## APZ42_034050 (Acid ceramidase) in Daphnia magna

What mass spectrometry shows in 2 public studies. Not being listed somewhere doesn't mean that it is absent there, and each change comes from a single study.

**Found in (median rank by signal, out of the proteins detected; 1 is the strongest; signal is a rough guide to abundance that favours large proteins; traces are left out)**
  gut — no. 1300 of 5000 (1 study)
  whole body — no. 1900 of 4400 (1 study)
  whole organism — no. 1600 of 2300 (1 study)